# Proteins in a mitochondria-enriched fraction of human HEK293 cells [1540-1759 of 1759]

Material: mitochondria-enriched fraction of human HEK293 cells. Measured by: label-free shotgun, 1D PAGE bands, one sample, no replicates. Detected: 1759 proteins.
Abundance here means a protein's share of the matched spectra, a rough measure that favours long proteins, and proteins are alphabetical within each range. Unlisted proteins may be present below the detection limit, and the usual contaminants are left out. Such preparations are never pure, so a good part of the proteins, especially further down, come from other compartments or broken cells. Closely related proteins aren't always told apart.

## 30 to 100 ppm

| Gene | Description | Annotated in |
| --- | --- | --- |
| AAMP | Angio-associated migratory cell protein | cell membrane and cytoplasm |
| AAR2 | Protein AAR2 homolog |  |
| AGFG1 | Arf-GAP domain and FG repeat-containing protein 1 | nucleus and cytoplasmic vesicle |
| AGRN | Agrin | secreted and extracellular space |
| AIP | AH receptor-interacting protein | cytoplasm |
| AKR1B1 | Aldo-keto reductase family 1 member B1 | cytoplasm |
| ALG1 | Chitobiosyldiphosphodolichol beta-mannosyltransferase | endoplasmic reticulum |
| ALG5 | Dolichyl-phosphate beta-glucosyltransferase | endoplasmic reticulum |
| ANAPC7 | Anaphase-promoting complex subunit 7 | cytoplasm and cytoskeleton |
| ANP32A/ANP32B | Acidic leucine-rich nuclear phosphoprotein 32 family member A | nucleus and cytoplasm |
| ANTKMT | Adenine nucleotide translocase lysine N-methyltransferase | mitochondrion |
| ANXA4 | Annexin A4 | zymogen granule membrane |
| AP2A2 | AP-2 complex subunit alpha-2 | cell membrane and membrane |
| ARFIP1 | Arfaptin-1 | Golgi |
| ARHGAP22 | Rho GTPase-activating protein 22 | cytoplasm and nucleus |
| ARL15 | ADP-ribosylation factor-like protein 15 |  |
| ARL6 | ADP-ribosylation factor-like protein 6 | cell projection and cilium membrane |
| ARMT1 | Damage-control phosphatase ARMT1 |  |
| ASIC1 | Acid-sensing ion channel 1 | cell membrane and postsynaptic cell membrane |
| ATP23 | Mitochondrial inner membrane protease ATP23 homolog |  |
| ATP6V1E1 | V-type proton ATPase subunit E 1 | apical cell membrane and cytoplasmic vesicle |
| B4GAT1 | Beta-1,4-glucuronyltransferase 1 | Golgi |
| BAG5 | BAG family molecular chaperone regulator 5 |  |
| BCAP31 | B-cell receptor-associated protein 31 | endoplasmic reticulum |
| BCR | Breakpoint cluster region protein | postsynaptic density and cell projection |
| BROX | BRO1 domain-containing protein BROX | nucleus |
| BTN2A1 | Butyrophilin subfamily 2 member A1 | membrane |
| CA8 | Carbonic anhydrase-related protein |  |
| CACNA2D1 | Voltage-dependent calcium channel subunit alpha-2/delta-1 | membrane and cell membrane |
| CCZ1B/CCZ1 | Vacuolar fusion protein CCZ1 homolog B | lysosome |
| CDC37 | Hsp90 co-chaperone Cdc37 | cytoplasm |
| CDC42BPA | Serine/threonine-protein kinase MRCK alpha | cytoplasm and cell projection |
| CIAO2B | Cytosolic iron-sulfur assembly component 2B | nucleus and cytoplasm |
| CLCC1 | Chloride channel CLIC-like protein 1 | endoplasmic reticulum |
| CLUH | Clustered mitochondria protein homolog | cytoplasm and cytoplasmic granule |
| COG6 | Conserved oligomeric Golgi complex subunit 6 | Golgi |
| COL6A1 | Collagen alpha-1(VI) chain | secreted and extracellular space |
| COPZ1 | Coatomer subunit zeta-1 | cytoplasm and Golgi |
| CORO1B | Coronin-1B | cytoplasm and cytoskeleton |
| CSNK1G3 | Casein kinase I isoform gamma-3 | cytoplasm |
| CUX1 | Homeobox protein cut-like 1 | nucleus |
| CYP20A1 | Cytochrome P450 20A1 | membrane |
| DCTN4 | Dynactin subunit 4 | cytoplasm and cytoskeleton |
| DDI2 | Protein DDI1 homolog 2 | cytoplasm and cytosol |
| DDX17 | Probable ATP-dependent RNA helicase DDX17 | nucleus and nucleolus |
| DESI2 | Deubiquitinase DESI2 | cytoplasm |
| DNAJB12 | DnaJ homolog subfamily B member 12 | endoplasmic reticulum and nucleus |
| DNPEP | Aspartyl aminopeptidase | cytoplasm |
| DOCK1 | Dedicator of cytokinesis protein 1 | cytoplasm and membrane |
| DOCK11 | Dedicator of cytokinesis protein 11 |  |
| EIF3CL/EIF3C | Eukaryotic translation initiation factor 3 subunit C-like protein | cytoplasm |
| EIF3D | Eukaryotic translation initiation factor 3 subunit D | cytoplasm |
| EIF3H | Eukaryotic translation initiation factor 3 subunit H | cytoplasm |
| EIF3I | Eukaryotic translation initiation factor 3 subunit I | cytoplasm |
| EMB | Embigin | cell membrane and synapse |
| EMC10 | ER membrane protein complex subunit 10 | endoplasmic reticulum and secreted |
| ENO2 | Gamma-enolase | cytoplasm and cell membrane |
| EPB41L5 | Band 4.1-like protein 5 | cytoplasm and cell junction |
| EPS15L1 | Epidermal growth factor receptor substrate 15-like 1 | cell membrane and nucleus |
| ERLEC1 | Endoplasmic reticulum lectin 1 | endoplasmic reticulum |
| FARP1 | FERM, ARHGEF and pleckstrin domain-containing protein 1 | cell membrane and synapse |
| FDFT1 | Squalene synthase | endoplasmic reticulum |
| FEM1B | Protein fem-1 homolog B | cytoplasm and nucleus |
| FOXRED2 | FAD-dependent oxidoreductase domain-containing protein 2 | endoplasmic reticulum |
| FXN | Frataxin, mitochondrial | mitochondrion and cytoplasm |
| GALNT1 | Polypeptide N-acetylgalactosaminyltransferase 1 | Golgi and secreted |
| GHDC | GH3 domain-containing protein | endoplasmic reticulum and nucleus |
| GID8 | Glucose-induced degradation protein 8 homolog | cytoplasm and nucleus |
| GLMN | Glomulin |  |
| GNE | Bifunctional UDP-N-acetylglucosamine 2-epimerase/N-acetylmannosamine kinase | cytoplasm and cytosol |
| GOLM1 | Golgi membrane protein 1 | Golgi |
| GOLPH3 | Golgi phosphoprotein 3 | Golgi and mitochondrion |
| GOLT1B | Vesicle transport protein GOT1B | Golgi |
| GPD1L | Glycerol-3-phosphate dehydrogenase 1-like protein | cytoplasm |
| GSTM3 | Glutathione S-transferase Mu 3 | cytoplasm |
| H2BC12/H2BC11/H2BC17/… | Histone H2B type 1-K | nucleus and chromosome |
| H3C1 | Histone H3.1 | nucleus and chromosome |
| HAGH | Hydroxyacylglutathione hydrolase, mitochondrial | mitochondrion and cytoplasm |
| HDDC2 | 5'-deoxynucleotidase HDDC2 |  |
| HERC2 | E3 ubiquitin-protein ligase HERC2 | cytoplasm and cytoskeleton |
| HSD17B11 | Estradiol 17-beta-dehydrogenase 11 | endoplasmic reticulum and lipid droplet |
| HSP90AA1 | Heat shock protein HSP 90-alpha | nucleus and cytoplasm |
| HTD2 | Hydroxyacyl-thioester dehydratase type 2, mitochondrial | mitochondrion |
| IDH1 | Isocitrate dehydrogenase [NADP] cytoplasmic | cytoplasm and cytosol |
| IGF2R | Cation-independent mannose-6-phosphate receptor | Golgi and endosome membrane |
| IKBIP | Inhibitor of nuclear factor kappa-B kinase-interacting protein | endoplasmic reticulum |
| IMPDH1 | Inosine-5'-monophosphate dehydrogenase 1 | cytoplasm and nucleus |
| IQGAP3 | Ras GTPase-activating-like protein IQGAP3 |  |
| IQSEC1 | IQ motif and SEC7 domain-containing protein 1 | cytoplasm and nucleus |
| ISYNA1 | Inositol-3-phosphate synthase 1 | cytoplasm |
| ITGA1 | Integrin alpha-1 | membrane |
| KCTD12 | BTB/POZ domain-containing protein KCTD12 | presynaptic cell membrane and postsynaptic cell membrane |
| KIF11 | Kinesin-like protein KIF11 | cytoplasm and cytoskeleton |
| KPNA4 | Importin subunit alpha-3 | cytoplasm and nucleus |
| LAMC1 | Laminin subunit gamma-1 | secreted and extracellular space |
| LAMTOR1 | Ragulator complex protein LAMTOR1 | lysosome and late endosome membrane |
| LETMD1 | LETM1 domain-containing protein 1 | mitochondrion and nucleus |
| LRBA | Lipopolysaccharide-responsive and beige-like anchor protein | cell membrane and endoplasmic reticulum |
| LTV1 | Protein LTV1 homolog | cytoplasm |
| MAN1A2 | Mannosyl-oligosaccharide 1,2-alpha-mannosidase IB | Golgi |
| MANF | Mesencephalic astrocyte-derived neurotrophic factor | secreted and endoplasmic reticulum |
| MAOA | Amine oxidase [flavin-containing] A | mitochondrion |
| MAPRE1 | Microtubule-associated protein RP/EB family member 1 | cytoplasm and cytoskeleton |
| MAPRE2 | Microtubule-associated protein RP/EB family member 2 | cytoplasm and cytoskeleton |
| MAT2A | S-adenosylmethionine synthase isoform type-2 |  |
| MCAM | Cell surface glycoprotein MUC18 | membrane |
| MCM2 | DNA replication licensing factor MCM2 | nucleus and chromosome |
| METAP1 | Methionine aminopeptidase 1 | cytoplasm |
| METAP1D | Methionine aminopeptidase 1D, mitochondrial | mitochondrion |
| METTL8 | tRNA N(3)-cytidine methyltransferase METTL8, mitochondrial | mitochondrion |
| MRPL24 | Large ribosomal subunit protein uL24m | mitochondrion |
| MRPL52 | Large ribosomal subunit protein mL52 | mitochondrion |
| MTERF1 | Transcription termination factor 1, mitochondrial | mitochondrion |
| MTFMT | Methionyl-tRNA formyltransferase, mitochondrial | mitochondrion |
| MYO6 | Unconventional myosin-VI | Golgi and nucleus |
| NCKAP1 | Nck-associated protein 1 | cell membrane and cell projection |
| NCR3LG1 | Natural cytotoxicity triggering receptor 3 ligand 1 | cell membrane |
| NENF | Neudesin | secreted and extracellular space |
| NPEPPS | Puromycin-sensitive aminopeptidase | cytoplasm and cytosol |
| NRBP1 | Nuclear receptor-binding protein | cytoplasm and cell cortex |
| NSUN3 | tRNA (cytosine(34)-C(5))-methyltransferase, mitochondrial | mitochondrion |
| NT5C2 | Cytosolic purine 5'-nucleotidase | cytoplasm and cytosol |
| NUCB1 | Nucleobindin-1 | Golgi and cytoplasm |
| NUDT16 | U8 snoRNA-decapping enzyme | nucleus and nucleoplasm |
| NUP160 | Nuclear pore complex protein Nup160 | nucleus and nuclear pore complex |
| OSTF1 | Osteoclast-stimulating factor 1 | cytoplasm |
| P3H4 | Endoplasmic reticulum protein SC65 | endoplasmic reticulum |
| PAFAH2 | Platelet-activating factor acetylhydrolase 2, cytoplasmic | cytoplasm and membrane |
| PAK4 | Serine/threonine-protein kinase PAK 4 | cytoplasm |
| PDXP | Chronophin | cytoplasm and cytosol |
| PGM3 | Phosphoacetylglucosamine mutase |  |
| PGP | Glycerol-3-phosphate phosphatase |  |
| PIGK | GPI-anchor transamidase | endoplasmic reticulum |
| PIP4K2A | Phosphatidylinositol 5-phosphate 4-kinase type-2 alpha | cell membrane and nucleus |
| PIPSL | Putative PIP5K1A and PSMD4-like protein | cytoplasm |
| PKP4 | Plakophilin-4 | cell junction and desmosome |
| PNPLA4 | Patatin-like phospholipase domain-containing protein 4 | mitochondrion |
| POLD2 | DNA polymerase delta subunit 2 | nucleus |
| PPAT | Amidophosphoribosyltransferase |  |
| PPIH | Peptidyl-prolyl cis-trans isomerase H | nucleus and cytoplasm |
| PPM1L | Protein phosphatase 1L | membrane |
| PPP1CB | Serine/threonine-protein phosphatase PP1-beta catalytic subunit | cytoplasm and nucleus |
| PPP2R5D | Serine/threonine-protein phosphatase 2A 56 kDa regulatory subunit delta isoform | cytoplasm and nucleus |
| PPP3R1 | Calcineurin subunit B type 1 | cytoplasm and cytosol |
| PPP4C | Serine/threonine-protein phosphatase 4 catalytic subunit | cytoplasm and nucleus |
| PRKAA2 | 5'-AMP-activated protein kinase catalytic subunit alpha-2 | cytoplasm and nucleus |
| PRKAR1A | cAMP-dependent protein kinase type I-alpha regulatory subunit | cell membrane |
| PRKAR2B | cAMP-dependent protein kinase type II-beta regulatory subunit | cytoplasm and cell membrane |
| PSPH | Phosphoserine phosphatase | cytoplasm and cytosol |
| PTRHD1 | Putative peptidyl-tRNA hydrolase PTRHD1 |  |
| PUF60 | Poly(U)-binding-splicing factor PUF60 | nucleus |
| PXDN | Peroxidasin homolog | secreted and extracellular space |
| RAB11A | Ras-related protein Rab-11A | cell membrane and endosome membrane |
| RAB12 | Ras-related protein Rab-12 | recycling endosome membrane and lysosome |
| RAB23 | Ras-related protein Rab-23 | cell membrane and cytoplasm |
| RAB39A | Ras-related protein Rab-39A | cell membrane and cytoplasmic vesicle |
| RAB4A | Ras-related protein Rab-4A | membrane and cytoplasm |
| RALGAPA1 | Ral GTPase-activating protein subunit alpha-1 | cytoplasm and nucleus |
| RAP2B | Ras-related protein Rap-2b | recycling endosome membrane |
| RBMX/RBMXL1 | RNA-binding motif protein, X chromosome | nucleus |
| RFC4 | Replication factor C subunit 4 | nucleus |
| RFC5 | Replication factor C subunit 5 | nucleus |
| RIPOR1 | Rho family-interacting cell polarization regulator 1 | cytoplasm and Golgi |
| RPL7A | Large ribosomal subunit protein eL8 | cytoplasm |
| RPLP0P6 | Putative ribosomal protein uL10-like |  |
| RTCB | RNA-splicing ligase RtcB homolog | nucleus and cytoplasm |
| SBF1 | Myotubularin-related protein 5 | cytoplasm and perinuclear region |
| SCAMP2 | Secretory carrier-associated membrane protein 2 | Golgi and recycling endosome membrane |
| SEC11A | Signal peptidase complex catalytic subunit SEC11A | endoplasmic reticulum |
| SETD9 | SET domain-containing protein 9 |  |
| SH3GLB1 | Endophilin-B1 | cytoplasm and Golgi |
| SLC19A1 | Reduced folate transporter | cell membrane and apical cell membrane |
| SLC25A23 | Mitochondrial adenyl nucleotide antiporter SLC25A23 | mitochondrion |
| SLC25A38 | Mitochondrial glycine transporter | mitochondrion |
| SLC25A51 | Mitochondrial nicotinamide adenine dinucleotide transporter SLC25A51 | mitochondrion |
| SLC26A2 | Sulfate transporter | cell membrane and apical cell membrane |
| SLC30A1 | Proton-coupled zinc antiporter SLC30A1 | cell membrane and basolateral cell membrane |
| SNRPA1 | U2 small nuclear ribonucleoprotein A' | nucleus |
| SNTB1 | Beta-1-syntrophin | cell membrane and sarcolemma |
| SNX1 | Sorting nexin-1 | endosome membrane and Golgi |
| SNX18 | Sorting nexin-18 | endomembrane system and endosome membrane |
| SPC25 | Kinetochore protein Spc25 | nucleus and chromosome |
| ST13/ST13P4 | Hsc70-interacting protein | cytoplasm |
| STAM | Signal transducing adapter molecule 1 | cytoplasm and early endosome membrane |
| TBC1D24 | TBC1 domain family member 24 | cell membrane and cytoplasm |
| THUMPD3 | tRNA (guanine(6)-N(2))-methyltransferase THUMP3 | cytoplasm |
| TIA1 | Cytotoxic granule associated RNA binding protein TIA1 | nucleus and cytoplasm |
| TMCO1 | Calcium load-activated calcium channel | endoplasmic reticulum and Golgi |
| TMEM115 | Transmembrane protein 115 | Golgi |
| TMEM132A | Transmembrane protein 132A | Golgi and endoplasmic reticulum |
| TMEM14C | Transmembrane protein 14C | mitochondrion |
| TMF1 | TATA element modulatory factor | cytoplasm and nucleus |
| TNIK | TRAF2 and NCK-interacting protein kinase | nucleus and cytoplasm |
| TOMM40L | Mitochondrial import receptor subunit TOM40B | mitochondrion |
| TPRKB | EKC/KEOPS complex subunit TPRKB | cytoplasm and cytosol |
| TRAPPC4 | Trafficking protein particle complex subunit 4 | postsynaptic cell membrane and Golgi |
| TRIP12 | E3 ubiquitin-protein ligase TRIP12 | nucleus and nucleoplasm |
| TRMT1 | tRNA (guanine(26)-N(2))-dimethyltransferase | mitochondrion and nucleus |
| TSG101 | Tumor susceptibility gene 101 protein | cytoplasm and early endosome membrane |
| TTC4 | Tetratricopeptide repeat protein 4 | nucleus and nucleoplasm |
| TTLL12 | Tubulin--tyrosine ligase-like protein 12 | cytoplasm and midbody |
| TXNDC15 | Thioredoxin domain-containing protein 15 | cell projection and cilium membrane |
| UBA3 | NEDD8-activating enzyme E1 catalytic subunit |  |
| UBA6 | Ubiquitin-like modifier-activating enzyme 6 |  |
| UBQLN1 | Ubiquilin-1 | cytoplasm and nucleus |
| UCHL5 | Ubiquitin carboxyl-terminal hydrolase isozyme L5 | cytoplasm and nucleus |
| UCK2 | Uridine-cytidine kinase 2 |  |
| UNC119B | Protein unc-119 homolog B | cell projection and cilium |
| UROD | Uroporphyrinogen decarboxylase | cytoplasm and cytosol |
| USP12/USP46 | Ubiquitin carboxyl-terminal hydrolase 12 | nucleus and cytoplasm |
| USP9X | Ubiquitin carboxyl-terminal hydrolase 9X | cytoplasm and cytosol |
| VANGL2 | Vang-like protein 2 | cell membrane |
| VMA22 | Vacuolar ATPase assembly protein VMA22 | endosome and lysosome |
| VPS33A | Vacuolar protein sorting-associated protein 33A | cytoplasmic vesicle and late endosome membrane |
| VPS37B | Vacuolar protein sorting-associated protein 37B | late endosome membrane |
| WBP2 | WW domain-binding protein 2 | cytoplasm and nucleus |
| WLS | Protein wntless homolog | Golgi and cytoplasmic vesicle membrane |
| XPO5 | Exportin-5 | nucleus and cytoplasm |
| YES1 | Tyrosine-protein kinase Yes | cell membrane and cytoplasm |
| ZWILCH | Protein zwilch homolog | chromosome and centromere |